**Sus scrofa NP_001131091.1 (40S ribosomal protein S3a)**

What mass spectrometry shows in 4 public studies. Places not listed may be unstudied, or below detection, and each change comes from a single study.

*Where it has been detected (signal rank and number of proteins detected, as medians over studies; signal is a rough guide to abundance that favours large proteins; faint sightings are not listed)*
- muscle satellite cells  no. 130 of 2700 (1 study)
- mandibular alveolar bone  no. 100 of 400 (1 study)
- maxillary alveolar bone  no. 160 of 430 (1 study)
- heart  no. 410 of 1700 (1 study)
- skeletal muscle (thigh)  no. 460 of 1700 (1 study)
- skeletal muscle (upper arm)  no. 490 of 1600 (1 study)
- skeletal muscle  no. 530 of 1800 (2 studies, 330 to 730)
- triceps brachii muscle  no. 660 of 950 (1 study)